# Homoarginine

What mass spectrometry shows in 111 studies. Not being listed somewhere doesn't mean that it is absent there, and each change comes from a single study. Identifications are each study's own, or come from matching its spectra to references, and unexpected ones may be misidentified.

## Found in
  blood plasma (Homo sapiens) — 18 studies
  blood serum (Mus musculus) — 11 studies
  blood serum (Homo sapiens) — 10 studies
  blood plasma (Mus musculus) — 7 studies
  urine (Homo sapiens) — 5 studies
  heart (Mus musculus) — 4 studies
  A549 cells (Homo sapiens) — 3 studies
  liver (Mus musculus) — 3 studies
  blood plasma (Rattus norvegicus) — 3 studies
  skeletal muscle (Bos taurus) — 2 studies
  cerebrospinal fluid (Homo sapiens) — 2 studies
  CD4+ T cells (Mus musculus) — 2 studies
  kidney (Mus musculus) — 2 studies
  hippocampus (Rattus norvegicus) — 2 studies
  right ventricle (Rattus norvegicus) — 2 studies
  liver (Rattus norvegicus) — 2 studies
  blood serum (Bos taurus) — 1 study
  MDCK cells (Canis lupus familiaris) — 1 study
  mother bulb (Corydalis yanhusuo) — 1 study
  son bulb (Corydalis yanhusuo) — 1 study
  larva (Danio rerio) — 1 study
  fruit (Eriobotrya japonica) — 1 study
  latex (Hevea brasiliensis) — 1 study
  A549 cells (Homo sapiens with Rickettsia parkeri) — 1 study
  blood serum (Homo sapiens with Plasmodium falciparum) — 1 study
  liver (Homo sapiens) — 1 study
  melanoma xenograft tumor (Homo sapiens with Mus musculus) — 1 study
  HK-2 cells (Homo sapiens) — 1 study
  786-O cells (Homo sapiens) — 1 study
  786-M1A cells (Homo sapiens) — 1 study
  786-M2A cells (Homo sapiens) — 1 study
  HOG cells (Homo sapiens) — 1 study
  feces (Homo sapiens) — 1 study
  neutrophils (Homo sapiens) — 1 study
  thyroid (Homo sapiens) — 1 study
  left ventricle (Homo sapiens) — 1 study
  esophagus (Homo sapiens) — 1 study
  tear fluid (Homo sapiens) — 1 study
  skin-derived cells (Homo sapiens) — 1 study
  U2OS cells (Homo sapiens) — 1 study
  lymphoblastoid cells (Homo sapiens) — 1 study
  MDA-MB-231 cells (Homo sapiens) — 1 study
  HEK293T cells (Homo sapiens) — 1 study
  T cells (Homo sapiens) — 1 study
  vitreous humor (Homo sapiens) — 1 study
  IMR-90 cells (Homo sapiens) — 1 study
  H1299 cells (Homo sapiens) — 1 study
  clear cell renal cell carcinoma (Homo sapiens) — 1 study
  kidney (Homo sapiens) — 1 study
  liver (Macaca fascicularis) — 1 study
  hepatic portal vein serum (Macaca fascicularis) — 1 study
  blood plasma (Macaca mulatta) — 1 study
  placenta (Mus musculus) — 1 study
  brain (Mus musculus) — 1 study
  urine (Mus musculus with Clostridium sporogenes) — 1 study
  blood plasma (Mus musculus with Plasmodium chabaudi) — 1 study
  intestinal epithelial cells (Mus musculus) — 1 study
  Fh1fl/fl cells (Mus musculus) — 1 study
  Fh1-/- cells (Mus musculus) — 1 study
  kidney epithelial cells (Mus musculus) — 1 study
  lung (Mus musculus) — 1 study
  mesenchymal stem cells (Mus musculus) — 1 study
  embryonic liver (Mus musculus) — 1 study
  embryonic cerebrospinal fluid (Mus musculus) — 1 study
  white adipose tissue (Mus musculus) — 1 study
  hippocampus (Mus musculus) — 1 study
  Pfa1 cells (Mus musculus) — 1 study
  cerebral cortex (Mus musculus) — 1 study
  extensor digitorum longus muscle (Mus musculus) — 1 study
  soleus muscle (Mus musculus) — 1 study
  feces (Mus musculus) — 1 study
  small cell lung cancer cells (Mus musculus) — 1 study
  CD8+ T cells (Mus musculus) — 1 study
  cultured cells (Porphyromonas gingivalis) — 1 study
  cortex (Rattus norvegicus) — 1 study
  hypothalamus (Rattus norvegicus) — 1 study
  gastrocnemius muscle (Rattus norvegicus) — 1 study
  skeletal muscle (vastus lateralis) (Rattus norvegicus) — 1 study
  heart (Rattus norvegicus) — 1 study
  kidney (Rattus norvegicus) — 1 study
  adrenal gland (Rattus norvegicus) — 1 study
  colon (Rattus norvegicus) — 1 study
  spleen (Rattus norvegicus) — 1 study
  ovary (Rattus norvegicus) — 1 study
  lung (Rattus norvegicus) — 1 study
  small intestine (Rattus norvegicus) — 1 study
  brown adipose tissue (Rattus norvegicus) — 1 study
  vena cava (Rattus norvegicus) — 1 study
  cerebrospinal fluid (Rattus norvegicus) — 1 study
  blood plasma (Sorex araneus) — 1 study
  cultured cells (Trypanosoma brucei brucei) — 1 study
  tadpole (Xenopus tropicalis) — 1 study
  whole tadpole (Xenopus tropicalis) — 1 study

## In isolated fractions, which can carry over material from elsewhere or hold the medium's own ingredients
  cultured cells, culture medium (Eggerthella lenta) — 1 study
  HT-29 cells, culture medium (Homo sapiens) — 1 study
  Caco-2 cells, culture medium (Homo sapiens) — 1 study
  heart interstitial fluid, interstitial fluid (Mus musculus) — 1 study
  kidney interstitial fluid, interstitial fluid (Mus musculus) — 1 study
  liver interstitial fluid, interstitial fluid (Mus musculus) — 1 study
  lung interstitial fluid, interstitial fluid (Mus musculus) — 1 study
  mesenchymal stem cells, cytosol (Mus musculus) — 1 study
  mesenchymal stem cells, mitochondria (Mus musculus) — 1 study
  brain, tissue homogenate supernatant (Mus musculus with Staphylococcus aureus) — 1 study
  galea, tissue homogenate supernatant (Mus musculus with Staphylococcus aureus) — 1 study
  periprosthetic tissue, tissue homogenate supernatant (Mus musculus with Staphylococcus aureus) — 1 study
  HEC-1-A cells, culture medium (Streptococcus pyogenes with Homo sapiens) — 1 study
  cultured cells, culture medium (Veillonella parvula) — 1 study

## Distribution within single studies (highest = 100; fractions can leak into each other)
  Mus musculus: cerebral cortex 100, basal ganglia 93, hippocampus 80, olfactory bulb 73, down to pons 33
  Mus musculus: heart 100, liver 82, kidney 45, lung 19
  Mus musculus: heart interstitial fluid interstitial fluid 100, liver interstitial fluid interstitial fluid 84, kidney interstitial fluid interstitial fluid 55, lung interstitial fluid interstitial fluid 40

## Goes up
  high-fat diet vs chow diet [cardiac puncture plasma of male C57BL/6J mice]: 1.6x (n=8)
  nitrite-containing frankfurter vs nitrite-free sausage diet [serum of female Apc Min/+ mice]: 1.7x (n=9)
  type 2 diabetes mellitus vs healthy control [serum of adults]: 1.6x (n=100)
  Pgd knockout vs Pgd flox/flox control [activated splenic CD8+ T cells from mice, cultured 24 h with anti-CD3, anti-CD28 and IL-2]: 1.7x (n=3)
  MIPS15 (1 µM, 5 h) vs DMSO [cultured bloodstream-form Trypanosoma brucei brucei strain 427 cells]: 1.9x (n=4)
  Altered Schaedler flora colonization vs germ-free [feces of adult male C57BL/6 mice]: 2.5x (n=6)
  8 weeks of endurance training vs sedentary control [heart of young adult male F344 rats]: 1.6x (n=5)
  ndufs2-/- vs wild type [whole 7-day-old zebrafish larvae]: 3.2x (n=3)
  hSPAR overexpression vs empty vector [human MDA-MB-231 breast cancer cells]: 2.6x (n=3)
  hSPAR-C overexpression vs empty vector [human MDA-MB-231 breast cancer cells]: 2.6x (n=3)
  maturity period vs expansion period [mother bulbs of field-grown Corydalis yanhusuo]: 1.7x (n=3)
  SC144 vs vehicle, both in monocrotaline rats [right ventricular free wall of adult male rats]: 4.5x (n=10)
  pasture-finished vs grain-finished [cooked pectoralis profundus muscle of Black Angus cattle]: 2.1x (n=18)
  human IMPDH2 S160del overexpression vs uninjected [whole stage 41 Xenopus tropicalis tadpoles]: 1.8x (n=5)
  human IMPDH2 S160del vs wild-type human IMPDH2 overexpression [whole stage 41 Xenopus tropicalis tadpoles]: 2.2x (n=5)

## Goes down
  A-485 vs DMSO, both with doxycycline [human A549 lung cancer cells with doxycycline-inducible NRF2 shRNA and luciferase control]: 1.6x (n=4)
  db/db diabetic vs db/m control, both at night (ZT17) [EDTA blood plasma of 10-month-old male db/db mice vs EDTA blood plasma of 10-month-old male db/m mice]: 2.3x (n=3)
  Plasmodium chabaudi infection vs uninfected [plasma of female NZO/HILtJ mice]: 4.5x (n=10)
  long-chain triglyceride ketogenic diet vs control diet [plasma of mice bearing A375 human melanoma xenografts]: 1.7x (n=11)
  LCT-MCT ketogenic diet vs control diet [plasma of mice bearing A375 human melanoma xenografts]: 1.9x (n=10)
  LCT-MCT ketogenic diet vs control diet [plasma of mice bearing WM3000 human melanoma xenografts]: 1.8x (n=12)
  long-chain triglyceride ketogenic diet vs control diet [plasma of mice bearing WM3311 human melanoma xenografts]: 2.2x (n=10); this study has 3 more such comparisons
  moderate/severe vs mild disease activity at week 0 [blood plasma of children with ulcerative colitis]: 2.3x (n=10)
  STZ plus high-fat diet (STAM) vs control at 7 weeks of age [serum of male C57BL/6 STAM-model mice at 7 weeks of age]: 1.7x (n=5)
  Th17 conditions vs no added cytokines, wild type [in vitro differentiated CD4+ T cells from wild-type C57BL/6 mice]: 1.7x (n=3)
  early stage ESCC tumour vs normal tissue [esophageal mucosa tissue from people with or without esophageal squamous cell carcinoma]: 1.5x (n=16)
  Dars2 knockout vs control, both Dars2 fl/fl mice given tamoxifen [intestinal epithelial cells from the proximal small intestine of adult Dars2 fl/fl mice]: 3.4x (n=8)
  Exoc5 knockdown vs control [canine MDCK kidney cells]: 1.8x (n=6)
  long-chain triglyceride ketogenic diet vs control diet [WM3000 human melanoma xenograft tumors in mice]: 1.8x (n=12)
  LCT-MCT ketogenic diet vs control diet [WM3000 human melanoma xenograft tumors in mice]: 1.9x (n=12)
  long-chain triglyceride ketogenic diet vs control diet [WM3311 human melanoma xenograft tumors in mice]: 1.7x (n=9)
  LCT-MCT ketogenic diet vs control diet [WM3311 human melanoma xenograft tumors in mice]: 1.7x (n=9)
  hypoxia vs normoxia [bone marrow mesenchymal stem cells from mouse, commercially obtained, cultured]: 1.5x (n=4)
  hypoxia vs normoxia [cytosolic fraction of mouse bone marrow mesenchymal stem cells, cultured]: 1.7x (n=4)
  day 14 vs day 3 post-infection [periprosthetic tissue homogenate supernatant from C57BL/6J mice with S. aureus prosthetic joint infection]: 1.6x (n=5)
  tamoxifen-induced GPX4 knockout (72 h) vs untreated [culture medium of Pfa1 mouse embryonic fibroblast cells]: 2.1x (n=5)
  monocrotaline with vehicle vs control [right ventricular free wall of adult male rats]: 2x (n=10)
  conventional microbiota vs germ-free [urine of adult male Swiss Webster mice]: 3.9x (n=3)

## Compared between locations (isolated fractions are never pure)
  cerebellum vs cerebral cortex [brain regions of 92-week-old wild-type C57BL/6N mice]: 2x lower (n=16)
  kidney vs heart [Mus musculus]: 3.2x lower (n=8)
  kidney vs heart interstitial fluid [Mus musculus interstitial fluid]: 2.3x lower (n=8)
  liver vs heart interstitial fluid [Mus musculus interstitial fluid]: 1.8x lower (n=8)
  lung vs heart [Mus musculus]: 5.1x lower (n=7)
  lung vs heart interstitial fluid [Mus musculus interstitial fluid]: 1.9x lower (n=8)